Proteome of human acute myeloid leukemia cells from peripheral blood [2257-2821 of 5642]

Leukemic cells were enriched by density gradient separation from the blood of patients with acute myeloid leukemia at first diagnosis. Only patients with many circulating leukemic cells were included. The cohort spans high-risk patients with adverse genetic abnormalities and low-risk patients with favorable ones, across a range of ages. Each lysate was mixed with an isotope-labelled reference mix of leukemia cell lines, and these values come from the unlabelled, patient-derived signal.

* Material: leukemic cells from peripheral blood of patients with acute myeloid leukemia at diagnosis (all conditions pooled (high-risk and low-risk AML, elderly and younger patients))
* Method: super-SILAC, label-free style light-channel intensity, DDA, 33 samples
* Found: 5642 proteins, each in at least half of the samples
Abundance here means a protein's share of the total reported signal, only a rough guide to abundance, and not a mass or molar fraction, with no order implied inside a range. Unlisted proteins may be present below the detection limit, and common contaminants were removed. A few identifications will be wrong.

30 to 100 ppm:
1-acyl-sn-glycerol-3-phosphate acyltransferase epsilon (AGPAT5); Ankyrin-1 (ANK1); Arylsulfatase B (ARSB); Serine-protein kinase ATM (ATM); V-type proton ATPase subunit S1 (ATP6AP1); V-type proton ATPase subunit D (ATP6V1D); Ribosome biogenesis protein BMS1 homolog (BMS1); Bromodomain-containing protein 3 (BRD3); Cyclin-dependent kinase 1 (CDK1); Charged multivesicular body protein 4a (CHMP4A); Cytochrome c oxidase subunit 7C, mitochondrial (COX7C); Carboxypeptidase D (CPD); ATP-dependent RNA helicase DDX50 (DDX50); Deoxyribose-phosphate aldolase (DERA); DnaJ homolog subfamily A member 3, mitochondrial (DNAJA3); DnaJ homolog subfamily C member 5 (DNAJC5); 5-hydroxymethyl-dUMP N-hydrolase (DNPH1); Dedicator of cytokinesis protein 7 (DOCK7); Dual specificity protein phosphatase 3 (DUSP3); Emerin (EMD); Transcriptional repressor p66-beta (GATAD2B); Alpha-galactosidase A (GLA); Glutaredoxin-related protein 5, mitochondrial (GLRX5); GDP-mannose 4,6 dehydratase (GMDS); Golgin subfamily A member 2 (GOLGA2); HIG1 domain family member 2A, mitochondrial (HIGD2A); Insulin-like growth factor 2 mRNA-binding protein 3 (IGF2BP3).
Isochorismatase domain-containing protein 1 (ISOC1); Lymphocyte cytosolic protein 2 (LCP2); MOB-like protein phocein (MOB4); Large ribosomal subunit protein mL38 (MRPL38); Large ribosomal subunit protein mL46 (MRPL46); Small ribosomal subunit protein mS31 (MRPS31); Small ribosomal subunit protein mS35 (MRPS35); Small ribosomal subunit protein uS7m (MRPS7); Unconventional myosin-Va (MYO5A); N-alpha-acetyltransferase 10 (NAA10); NBAS subunit of NRZ tethering complex (NBAS); Negative elongation factor C/D (NELFCD); N-myc-interactor (NMI); Nucleolar protein 6 (NOL6); GTPase NRas (NRAS); tRNA N6-adenosine threonylcarbamoyltransferase (OSGEP); PCI domain-containing protein 2 (PCID2); PEST proteolytic signal-containing nuclear protein (PCNP); Peroxisomal membrane protein 11B (PEX11B); GPI-anchor transamidase (PIGK); Serine/threonine-protein kinase N1 (PKN1); Peptidyl-prolyl cis-trans isomerase D (PPID); Peptidyl-prolyl cis-trans isomerase G (PPIG); Serine/threonine-protein phosphatase 2A 56 kDa regulatory subunit delta isoform (PPP2R5D); 5'-AMP-activated protein kinase catalytic subunit alpha-1 (PRKAA1); 26S proteasome non-ATPase regulatory subunit 9 (PSMD9); Proteasome inhibitor PI31 subunit (PSMF1).
Prostaglandin G/H synthase 1 (PTGS1); Transcription factor p65 (RELA); Replication factor C subunit 1 (RFC1); Ribonuclease H2 subunit C (RNASEH2C); RNA polymerase II-associated protein 3 (RPAP3); Ras-related GTP-binding protein C (RRAGC); Ribonucleoside-diphosphate reductase large subunit (RRM1); Protein SCAF11 (SCAF11); Src kinase-associated phosphoprotein 2 (SKAP2); Small acidic protein (SMAP); Sulfotransferase 1A4 (SULT1A4/SULT1A3); Telomeric repeat-binding factor 2 (TERF2); Thioredoxin-related transmembrane protein 4 (TMX4); EKC/KEOPS complex subunit TPRKB (TPRKB); Tumor susceptibility gene 101 protein (TSG101); U3 small nucleolar RNA-associated protein 4 homolog (UTP4); Vacuolar protein sorting-associated protein 4A (VPS4A); DNA repair protein XRCC1 (XRCC1); Zinc finger CCCH domain-containing protein 18 (ZC3H18); Centromere/kinetochore protein zw10 homolog (ZW10).

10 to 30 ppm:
Aladin (AAAS); AP2-associated protein kinase 1 (AAK1); ATP-binding cassette sub-family B member 10, mitochondrial (ABCB10); Iron-sulfur clusters transporter ABCB7, mitochondrial (ABCB7); ATP-binding cassette sub-family F member 2 (ABCF2); Lysophosphatidylserine lipase ABHD12 (ABHD12); Phosphatidylserine lipase ABHD16A (ABHD16A); Arf-GAP with coiled-coil, ANK repeat and PH domain-containing protein 1 (ACAP1); Arf-GAP with coiled-coil, ANK repeat and PH domain-containing protein 2 (ACAP2); Cytosolic acyl coenzyme A thioester hydrolase (ACOT7); Prostatic acid phosphatase (ACP3); Long-chain-fatty-acid--CoA ligase 5 (ACSL5); Adipose-secreted signaling protein (ADISSP); ADP-ribosylhydrolase ARH3 (ADPRS); Arf-GAP domain and FG repeat-containing protein 1 (AGFG1); Protein argonaute-2 (AGO2); Type-1 angiotensin II receptor-associated protein (AGTRAP); Adenylate kinase isoenzyme 1 (AK1); Adenylate kinase 4, mitochondrial (AK4); A-kinase anchor protein 8-like (AKAP8L); Aldo-keto reductase family 1 member C3 (AKR1C3).
RAC-alpha serine/threonine-protein kinase (AKT1); Chitobiosyldiphosphodolichol beta-mannosyltransferase (ALG1); Alpha-1,3/1,6-mannosyltransferase ALG2 (ALG2); Dolichyl-phosphate beta-glucosyltransferase (ALG5); Centrosome-associated protein ALMS1 (ALMS1); Anoctamin-6 (ANO6); AP-1 complex subunit sigma-2 (AP1S2); DNA dC->dU-editing enzyme APOBEC-3C (APOBEC3C); MICOS complex subunit MIC27 (APOOL); ADP-ribosylation factor GTPase-activating protein 2 (ARFGAP2); Rho GTPase-activating protein 15 (ARHGAP15); Rho GTPase-activating protein 30 (ARHGAP30); Rho GTPase-activating protein 9 (ARHGAP9); AT-rich interactive domain-containing protein 1B (ARID1B); Armadillo repeat-containing protein 10 (ARMC10); Arylsulfatase A (ARSA); Activating signal cointegrator 1 complex subunit 3 (ASCC3); Tether containing UBX domain for GLUT4 (ASPSCR1); ATP synthase F(0) complex subunit j, mitochondrial (ATP5MJ); V-type proton ATPase 116 kDa subunit a 1 (ATP6V0A1); V-type proton ATPase 116 kDa subunit a 2 (ATP6V0A2).
V-type proton ATPase subunit F (ATP6V1F); ATP synthase mitochondrial F1 complex assembly factor 2 (ATPAF2); Transcriptional regulator ATRX (ATRX); BAG family molecular chaperone regulator 5 (BAG5); 2-oxoisovalerate dehydrogenase subunit alpha, mitochondrial (BCKDHA); 2-oxoisovalerate dehydrogenase subunit beta, mitochondrial (BCKDHB); Biogenesis of lysosome-related organelles complex 1 subunit 2 (BLOC1S2); BRO1 domain-containing protein BROX (BROX); Bone marrow stromal antigen 2 (BST2); TATA-binding protein-associated factor 172 (BTAF1); Protein BUD31 homolog (BUD31); Histone-arginine methyltransferase CARM1 (CARM1); Probable cysteine--tRNA ligase, mitochondrial (CARS2); Caspase-8 (CASP8); E3 ubiquitin-protein ligase CBL (CBL); Coiled-coil domain-containing protein 12 (CCDC12); Coiled-coil domain-containing protein 124 (CCDC124); Girdin (CCDC88A); Coiled-coil domain-containing protein 93 (CCDC93); Cyclin-K (CCNK); CD2-associated protein (CD2AP).
CD59 glycoprotein (CD59); Pre-mRNA-processing factor 17 (CDC40); Ceramide synthase 2 (CERS2); Ceramide transfer protein (CERT1); Complement factor D (CFD); CGG triplet repeat-binding protein 1 (CGGBP1); Chromosome alignment-maintaining phosphoprotein 1 (CHAMP1); Coiled-coil-helix-coiled-coil-helix domain-containing protein 2 (CHCHD2/CHCHD2P9); Mitochondrial intermembrane space import and assembly protein 40 (CHCHD4); Chromodomain-helicase-DNA-binding protein 1 (CHD1); Charged multivesicular body protein 2a (CHMP2A); Calcineurin B homologous protein 1 (CHP1); Chromatin accessibility complex protein 1 (CHRAC1); Probable cytosolic iron-sulfur protein assembly protein CIAO1 (CIAO1); Cytosolic iron-sulfur assembly component 2B (CIAO2B); Anamorsin (CIAPIN1); CLIP-associating protein 2 (CLASP2); CAP-Gly domain-containing linker protein 2 (CLIP2); Methylosome subunit pICln (CLNS1A); CCR4-NOT transcription complex subunit 9 (CNOT9); Collagen alpha-1(II) chain (COL2A1).
COMM domain-containing protein 8 (COMMD8); COP9 signalosome complex subunit 7b (COPS7B); COP9 signalosome complex subunit 8 (COPS8); Cytochrome c oxidase subunit 7A2-like, mitochondrial (COX7A2L); Complement receptor type 1 (CR1); Cyclic AMP-responsive element-binding protein 1 (CREB1); Cartilage-associated protein (CRTAP); Di-N-acetylchitobiase (CTBS); CTP synthase 2 (CTPS2); Pro-cathepsin H (CTSH); Cullin-4B (CUL4B); Cullin-5 (CUL5); Copper homeostasis protein cutC homolog (CUTC); Spliceosome-associated protein CWC15 homolog (CWC15); CWF19-like protein 1 (CWF19L1); Cytochrome b5 (CYB5A); Diacylglycerol lipase-beta (DAGLB); Lariat debranching enzyme (DBR1); DDB1- and CUL4-associated factor 7 (DCAF7); dCTP pyrophosphatase 1 (DCTPP1); Putative hydrolase DDAH2 (DDAH2).
ATP-dependent RNA helicase DDX51 (DDX51); ATP-dependent RNA helicase DDX54 (DDX54); Derlin-1 (DERL1); Diacylglycerol kinase alpha (DGKA); Diacylglycerol kinase zeta (DGKZ); Dihydroorotate dehydrogenase (quinone), mitochondrial (DHODH); Dehydrogenase/reductase SDR family member 4 (DHRS4/DHRS4L2); Pre-mRNA-splicing factor ATP-dependent RNA helicase DHX16 (DHX16); ATP-dependent RNA helicase DHX29 (DHX29); ATP-dependent DNA/RNA helicase DHX36 (DHX36); Pre-mRNA-splicing factor ATP-dependent RNA helicase PRP16 (DHX38); ATP-dependent RNA helicase DHX8 (DHX8); Dimethyladenosine transferase (DIMT1); DnaJ homolog subfamily C member 10 (DNAJC10); Dedicator of cytokinesis protein 10 (DOCK10); Docking protein 2 (DOK2); Docking protein 3 (DOK3); EH domain-containing protein 4 (EHD4); Translation initiation factor eIF2B subunit gamma (EIF2B3); Translation initiation factor eIF2B subunit delta (EIF2B4); Zinc phosphodiesterase ELAC protein 2 (ELAC2).
Neutrophil elastase (ELANE); Engulfment and cell motility protein 2 (ELMO2); Very long chain fatty acid elongase 1 (ELOVL1); ER membrane protein complex subunit 2 (EMC2); Echinoderm microtubule-associated protein-like 2 (EML2); Enolase-phosphatase E1 (ENOPH1); Electron transfer flavoprotein-ubiquinone oxidoreductase, mitochondrial (ETFDH); Ena/VASP-like protein (EVL); Exocyst complex component 1 (EXOC1); Exocyst complex component 2 (EXOC2); Exosome complex component RRP40 (EXOSC3); Exosome complex component RRP46 (EXOSC5); Exosome complex component MTR3 (EXOSC6); Exosome complex component RRP43 (EXOSC8); Exosome complex component RRP45 (EXOSC9); Coagulation factor X (F10); Junctional adhesion molecule A (F11R); FAS-associated death domain protein (FADD); Protein FAM114A2 (FAM114A2); F-box only protein 30 (FBXO30); FYVE, RhoGEF and PH domain-containing protein 3 (FGD3).
Tyrosine-protein kinase Fgr (FGR); FHF complex subunit HOOK interacting protein 2A (FHIP2A); Ketosamine-3-kinase (FN3KRP); Focadhesin (FOCAD); Protein FRG1 (FRG1); Protein furry homolog-like (FRYL); Tissue alpha-L-fucosidase (FUCA1); FYN-binding protein 1 (FYB1); Cyclin-G-associated kinase (GAK); Polypeptide N-acetylgalactosaminyltransferase 1 (GALNT1); N-acetylgalactosaminyltransferase 7 (GALNT7); Lysosomal acid glucosylceramidase (GBA1); Guanylate-binding protein 1 (GBP1); Guanylate-binding protein 4 (GBP4); Glutamate--cysteine ligase catalytic subunit (GCLC); Glutamine--fructose-6-phosphate aminotransferase [isomerizing] 1 (GFPT1); GTPase IMAP family member 4 (GIMAP4); Glia maturation factor beta (GMFB); Mannose-1-phosphate guanylyltransferase catalytic subunit beta (GMPPB); GMP reductase 2 (GMPR2); Dihydroxyacetone phosphate acyltransferase (GNPAT).
EKC/KEOPS complex subunit GON7 (GON7); G patch domain-containing protein 11 (GPATCH11); G-patch domain and KOW motifs-containing protein (GPKOW); GRIP1-associated protein 1 (GRIPAP1); G protein-coupled receptor kinase 6 (GRK6); Glutamate-rich WD repeat-containing protein 1 (GRWD1); Gasdermin-D (GSDMD); Glutathione S-transferase Mu 1 (GSTM1); Glutathione S-transferase Mu 2 (GSTM2); Transcription initiation factor IIB (GTF2B); General transcription factor IIF subunit 1 (GTF2F1); General transcription factor IIF subunit 2 (GTF2F2); GTP-binding protein 1 (GTPBP1); Histone H1.4 (H1-4); Hydroxyacylglutathione hydrolase, mitochondrial (HAGH); Probable E3 ubiquitin-protein ligase HERC4 (HERC4); High mobility group protein HMG-I/HMG-Y (HMGA1); Non-histone chromosomal protein HMG-17 (HMGN2); Protein Hook homolog 3 (HOOK3); Isopentenyl-diphosphate Delta-isomerase 1 (IDI1); Immediate early response 3-interacting protein 1 (IER3IP1).
Interferon-induced transmembrane protein 1 (IFITM1/IFITM2/IFITM3); Immunoglobulin heavy constant alpha 1 (IGHA1); Immunoglobulin lambda constant 3 (IGLC3/IGLC2); Inhibitor of nuclear factor kappa-B kinase-interacting protein (IKBIP); Integrator complex subunit 13 (INTS13); Integrator complex subunit 14 (INTS14); Integrator complex subunit 2 (INTS2); Integrator complex subunit 7 (INTS7); Importin-4 (IPO4); Protein IWS1 homolog (IWS1); Kinetochore-associated protein 1 (KNTC1); Importin subunit alpha-5 (KPNA1); Importin subunit alpha-1 (KPNA2); Protein KRI1 homolog (KRI1); KRR1 small subunit processome component homolog (KRR1); Leukocyte-associated immunoglobulin-like receptor 1 (LAIR1); Ragulator complex protein LAMTOR4 (LAMTOR4); Leucine--tRNA ligase, mitochondrial (LARS2); RNA polymerase-associated protein LEO1 (LEO1); DNA ligase 1 (LIG1); VIP36-like protein (LMAN2L).
Lysophosphatidylcholine acyltransferase 1 (LPCAT1); Leucine-rich repeat and calponin homology domain-containing protein 4 (LRCH4); Leucine-rich repeat-containing protein 40 (LRRC40); Volume-regulated anion channel subunit LRRC8C (LRRC8C); U6 snRNA-associated Sm-like protein LSm1 (LSM1); Lanosterol synthase (LSS); ADP-ribose glycohydrolase MACROD1 (MACROD1); Core histone macro-H2A.2 (MACROH2A2); Mitotic spindle assembly checkpoint protein MAD1 (MAD1L1); Protein MAK16 homolog (MAK16); Alpha-mannosidase 2 (MAN2A1); MAP kinase-activated protein kinase 2 (MAPKAPK2); Microtubule-associated serine/threonine-protein kinase 4 (MAST4); Protein max (MAX); Methyl-CpG-binding domain protein 3 (MBD3); MTOR-associated protein MEAK7 (MEAK7); Mediator of RNA polymerase II transcription subunit 17 (MED17); Mediator of RNA polymerase II transcription subunit 23 (MED23); Protein MEMO1 (MEMO1); Methylated-DNA--protein-cysteine methyltransferase (MGMT); Melanoma inhibitory activity protein 2 (MIA2).
Transport and Golgi organization protein 1 homolog (MIA3); MICOS complex subunit MIC10 (MICOS10); Malonyl-CoA decarboxylase, mitochondrial (MLYCD); Methylmalonyl-CoA mutase, mitochondrial (MMUT); MOB kinase activator 3A (MOB3A); Mortality factor 4-like protein 1 (MORF4L1); U3 small nucleolar ribonucleoprotein protein MPP10 (MPHOSPH10); 55 kDa erythrocyte membrane protein (MPP1); Methylthioribose-1-phosphate isomerase (MRI1); Large ribosomal subunit protein uL13m (MRPL13); Large ribosomal subunit protein mL39 (MRPL39); Large ribosomal subunit protein mL45 (MRPL45); Large ribosomal subunit protein uL29m (MRPL47); Large ribosomal subunit protein mL49 (MRPL49); Small ribosomal subunit protein uS17m (MRPS17); Small ribosomal subunit protein mS23 (MRPS23); Large ribosomal subunit protein mL65 (MRPS30); Small ribosomal subunit protein mS34 (MRPS34); Small ribosomal subunit protein uS9m (MRPS9); DNA mismatch repair protein Msh3 (MSH3); ATP synthase F(0) complex subunit 8 (MT-ATP8).
Monofunctional C1-tetrahydrofolate synthase, mitochondrial (MTHFD1L); Poly(A) RNA polymerase, mitochondrial (MTPAP); Interferon-induced GTP-binding protein Mx1 (MX1); MYG1 exonuclease (MYG1); Myosin light chain kinase, smooth muscle (MYLK); Myoferlin (MYOF); Marginal zone B- and B1-cell-specific protein (MZB1); Gamma-soluble NSF attachment protein (NAPG); Nibrin (NBN); Condensin complex subunit 1 (NCAPD2); Condensin complex subunit 3 (NCAPG); Nuclear cap-binding protein subunit 3 (NCBP3); Neutral cholesterol ester hydrolase 1 (NCEH1); NADH dehydrogenase [ubiquinone] 1 alpha subcomplex subunit 11 (NDUFA11); NADH dehydrogenase [ubiquinone] 1 alpha subcomplex subunit 2 (NDUFA2); NADH dehydrogenase [ubiquinone] 1 alpha subcomplex subunit 3 (NDUFA3); NADH dehydrogenase [ubiquinone] 1 alpha subcomplex subunit 7 (NDUFA7); NADH dehydrogenase [ubiquinone] 1 alpha subcomplex assembly factor 4 (NDUFAF4); NADH dehydrogenase [ubiquinone] 1 beta subcomplex subunit 1 (NDUFB1); NADH dehydrogenase [ubiquinone] 1 beta subcomplex subunit 5, mitochondrial (NDUFB5); NADH dehydrogenase [ubiquinone] 1 subunit C2 (NDUFC2).
NADH dehydrogenase [ubiquinone] iron-sulfur protein 4, mitochondrial (NDUFS4); Cysteine desulfurase (NFS1); Nuclear transcription factor Y subunit gamma (NFYC); Protein Niban 2 (NIBAN2); NIF3-like protein 1 (NIF3L1); 60S ribosome subunit biogenesis protein NIP7 homolog (NIP7); Nucleoside diphosphate kinase 3 (NME3); Nucleolar complex protein 4 homolog (NOC4L); Nucleolar protein 10 (NOL10); Nucleolar protein 11 (NOL11); Polynucleotide 5'-hydroxyl-kinase NOL9 (NOL9); H/ACA ribonucleoprotein complex subunit 3 (NOP10); Nucleolar protein 16 (NOP16); Nucleolar protein 9 (NOP9); Nitric oxide synthase-interacting protein (NOSIP); Nuclear receptor-binding protein (NRBP1); Sterol-4-alpha-carboxylate 3-dehydrogenase, decarboxylating (NSDHL); 28S rRNA (cytosine-C(5))-methyltransferase (NSUN5); Cancer-related nucleoside-triphosphatase (NTPCR); Acyl-coenzyme A diphosphatase NUDT19 (NUDT19); Nucleoporin Nup43 (NUP43).
Nucleoporin p58/p45 (NUP58); ORM1-like protein 1 (ORMDL1); 3-oxoacyl-[acyl-carrier-protein] synthase, mitochondrial (OXSM); Serine/threonine-protein kinase PAK 1 (PAK1); p21-activated protein kinase-interacting protein 1 (PAK1IP1); Poly(A)-specific ribonuclease PARN (PARN); Protein PAXX (PAXX); Protein PBDC1 (PBDC1); Pericentriolar material 1 protein (PCM1); PDZ and LIM domain protein 7 (PDLIM7); Peflin (PEF1); Prefoldin subunit 1 (PFDN1); Prefoldin subunit 6 (PFDN6); Glycerol-3-phosphate phosphatase (PGP); PH-interacting protein (PHIP); Phosphatidylinositol 4-kinase alpha (PI4KA); Peptidyl-prolyl cis-trans isomerase NIMA-interacting 4 (PIN4); Phospholipase B-like 1 (PLBD1); Putative phospholipase B-like 2 (PLBD2); 1-phosphatidylinositol 4,5-bisphosphate phosphodiesterase beta-2 (PLCB2); 5'-3' exonuclease PLD4 (PLD4).
Pleckstrin homology domain-containing family O member 2 (PLEKHO2); Xaa-Arg dipeptidase (PM20D2); Phosphomevalonate kinase (PMVK); Bifunctional polynucleotide phosphatase/kinase (PNKP); Protein O-glucosyltransferase 1 (POGLUT1); Protein O-glucosyltransferase 3 (POGLUT3); DNA polymerase epsilon subunit 3 (POLE3); DNA-directed RNA polymerase I subunit RPA2 (POLR1B); DNA-directed RNA polymerase I subunit RPA34 (POLR1G); DNA-directed RNA polymerase II subunit RPB11-a (POLR2J/POLR2J3/POLR2J2); Ribonucleases P/MRP protein subunit POP1 (POP1); Amidophosphoribosyltransferase (PPAT); Protein phosphatase 1A (PPM1A); Protein phosphatase methylesterase 1 (PPME1); Serine/threonine-protein phosphatase PP1-gamma catalytic subunit (PPP1CC); Protein phosphatase 1 regulatory subunit 14B (PPP1R14B); Serine/threonine-protein phosphatase 2A 56 kDa regulatory subunit alpha isoform (PPP2R5A); Serine/threonine-protein phosphatase 4 regulatory subunit 3B (PPP4R3B); Serine/threonine-protein phosphatase 6 regulatory subunit 3 (PPP6R3); Peptidylprolyl isomerase domain and WD repeat-containing protein 1 (PPWD1); PML-RARA-regulated adapter molecule 1 (PRAM1).
Perforin-1 (PRF1); 5'-AMP-activated protein kinase subunit gamma-1 (PRKAG1); Interferon-inducible double-stranded RNA-dependent protein kinase activator A (PRKRA); Pre-mRNA-splicing factor 38A (PRPF38A); Ribose-phosphate pyrophosphokinase 2 (PRPS2); Phosphoserine aminotransferase (PSAT1); Proteasome assembly chaperone 1 (PSMG1); Phosphoserine phosphatase (PSPH); N-acetyltaurine hydrolase (PTER); Parathymosin (PTMS); Tyrosine-protein phosphatase non-receptor type 7 (PTPN7); Putative peptidyl-tRNA hydrolase PTRHD1 (PTRHD1); PX domain-containing protein kinase-like protein (PXK); Pyrroline-5-carboxylate reductase 2 (PYCR2); Transcriptional regulator QRICH1 (QRICH1); Rab11 family-interacting protein 1 (RAB11FIP1); Ras-related protein Rab-27B (RAB27B); Ras-related protein Rab-31 (RAB31); Ras-related protein Rab-37 (RAB37); Rab3 GTPase-activating protein catalytic subunit (RAB3GAP1); Ras-related protein Rab-5A (RAB5A).
Ras-related protein Rab-5B (RAB5B); Rab5 GDP/GTP exchange factor (RABGEF1); UV excision repair protein RAD23 homolog A (RAD23A); Ras-related protein Ral-A (RALA); Ras-related protein Rap-1A (RAP1A); RAS protein activator like-3 (RASAL3); Ras association domain-containing protein 2 (RASSF2); RNA-binding protein 12B (RBM12B); RNA-binding protein 27 (RBM27); RNA-binding protein 42 (RBM42); Recombining binding protein suppressor of hairless (RBPJ); RNA 3'-terminal phosphate cyclase-like protein (RCL1); Retinol dehydrogenase 14 (RDH14); Regulator of G-protein signaling 10 (RGS10); Mitochondrial Rho GTPase 2 (RHOT2); Chaperone Ric-8A (RIC8A); mRNA cap guanine-N(7) methyltransferase (RNMT); Ribulose-phosphate 3-epimerase (RPE); Ribosomal protein uL30-like (RPL7L1); Ribonuclease P protein subunit p30 (RPP30); Regulation of nuclear pre-mRNA domain-containing protein 2 (RPRD2).
Ras-related GTP-binding protein A (RRAGA); Ribosomal RNA-processing protein 8 (RRP8); RNA 3'-terminal phosphate cyclase (RTCA); Runt-related transcription factor 1 (RUNX1); Sterile alpha motif domain-containing protein 9 (SAMD9); DNA-binding protein SATB1 (SATB1); Ribosome maturation protein SBDS (SBDS); SR-related and CTD-associated factor 8 (SCAF8); Secretory carrier-associated membrane protein 1 (SCAMP1); Protein SCO1 homolog, mitochondrial (SCO1); Protein scribble homolog (SCRIB); Succinate dehydrogenase cytochrome b560 subunit, mitochondrial (SDHC); Methanethiol oxidase (SELENBP1); Actin-histidine N-methyltransferase (SETD3); Leucine-rich repeat protein SHOC-2 (SHOC2); Signal-induced proliferation-associated protein 1 (SIPA1); Superkiller complex protein 2 (SKIC2); Superkiller complex protein 3 (SKIC3); Monocarboxylate transporter 4 (SLC16A3); Neutral amino acid transporter B(0) (SLC1A5); Long-chain fatty acid transport protein 2 (SLC27A2).
Choline transporter-like protein 1 (SLC44A1); Kanadaptin (SLC4A1AP); Synaptosomal-associated protein 29 (SNAP29); SNARE-associated protein Snapin (SNAPIN); Spartin (SPART); Maspardin (SPG21); Sequestosome-1 (SQSTM1); Splicing regulatory glutamine/lysine-rich protein 1 (SREK1); Serglycin (SRGN); Serine/arginine-rich splicing factor 4 (SRSF4); Signal transducer and activator of transcription 5B (STAT5B); Serine/threonine-protein kinase 38 (STK38); Striatin-3 (STRN3); Syntaxin-5 (STX5); SURP and G-patch domain-containing protein 1 (SUGP1); SURP and G-patch domain-containing protein 2 (SUGP2); ATP-dependent RNA helicase SUPV3L1, mitochondrial (SUPV3L1); Nesprin-2 (SYNE2); Synaptotagmin-like protein 1 (SYTL1); Translational activator of cytochrome c oxidase 1 (TACO1); Threonine--tRNA ligase, mitochondrial (TARS2).
Protein TASOR 2 (TASOR2); TBC1 domain family member 5 (TBC1D5); Tubulin-specific chaperone E (TBCE); Alpha-globin transcription factor CP2 (TFCP2); Protein TFG (TFG); Transforming growth factor beta-1 proprotein (TGFB1); Protein THEMIS2 (THEMIS2); THO complex subunit 3 (THOC3); Transducin-like enhancer protein 3 (TLE3); Toll-like receptor 5 (TLR5); Transmembrane emp24 domain-containing protein 5 (TMED5); Transmembrane protein 11, mitochondrial (TMEM11); Transmembrane protein 214 (TMEM214); Transmembrane protein 256 (TMEM256); Thiol S-methyltransferase TMT1B (TMT1B); TRAF2 and NCK-interacting protein kinase (TNIK); Transportin-2 (TNPO2); Mitochondrial import receptor subunit TOM7 homolog (TOMM7); DNA topoisomerase 2-alpha (TOP2A); E3 ubiquitin-protein ligase TRIM21 (TRIM21); E3 ubiquitin-protein ligase TRIM22 (TRIM22).
Transcription intermediary factor 1-alpha (TRIM24); Telomerase RNA component interacting RNase (TRIR); Multifunctional methyltransferase subunit TRM112-like protein (TRMT112); Pre-rRNA-processing protein TSR1 homolog (TSR1); Tetratricopeptide repeat protein 1 (TTC1); Tubulin beta-4A chain (TUBB4A); Gamma-tubulin complex component 2 (TUBGCP2); Gamma-tubulin complex component 3 (TUBGCP3); Ubiquitin-like modifier-activating enzyme 5 (UBA5); (E3-independent) E2 ubiquitin-conjugating enzyme (UBE2O); Ubiquitin-conjugating enzyme E2 variant 2 (UBE2V2); Ubiquitin-protein ligase E3A (UBE3A); Ubiquitin conjugation factor E4 A (UBE4A); Ubiquitin-like protein 5 (UBL5); Ubiquilin-4 (UBQLN4); E3 ubiquitin-protein ligase UBR5 (UBR5); UBX domain-containing protein 4 (UBXN4); UDP-glucose 6-dehydrogenase (UGDH); E3 ubiquitin-protein ligase UHRF1 (UHRF1); Protein unc-45 homolog A (UNC45A); Protein unc-93 homolog B1 (UNC93B1).
Regulator of nonsense transcripts 2 (UPF2); Ubiquitin carboxyl-terminal hydrolase 4 (USP4); U3 small nucleolar RNA-associated protein 14 homolog A (UTP14A); U3 small nucleolar RNA-associated protein 15 homolog (UTP15); U3 small nucleolar RNA-associated protein 18 homolog (UTP18); Small subunit processome component 20 homolog (UTP20); Protein VAC14 homolog (VAC14); Deubiquitinating protein VCPIP1 (VCPIP1); Vitamin K epoxide reductase complex subunit 1-like protein 1 (VKORC1L1); Vacuolar ATPase assembly integral membrane protein VMA21 (VMA21); Intermembrane lipid transfer protein VPS13B (VPS13B); Vacuolar protein sorting-associated protein 26B (VPS26B); Vacuolar protein sorting-associated protein 26C (VPS26C); Vacuolar protein sorting-associated protein 28 homolog (VPS28); Vacuolar protein sorting-associated protein 33B (VPS33B); WD repeat-containing protein 11 (WDR11); Methylosome protein WDR77 (WDR77); WD repeat-containing protein 81 (WDR81); WD repeat-containing protein 91 (WDR91); WAS/WASL-interacting protein family member 1 (WIPF1); ATPase WRNIP1 (WRNIP1).
Y-box-binding protein 3 (YBX3); Protein YIPF2 (YIPF2); Synaptobrevin homolog YKT6 (YKT6); YTH domain-containing family protein 3 (YTHDF3); Transcriptional repressor protein YY1 (YY1); Zinc finger C3HC-type protein 1 (ZC3HC1); Zinc finger CCHC domain-containing protein 8 (ZCCHC8); Zinc finger MIZ domain-containing protein 1 (ZMIZ1).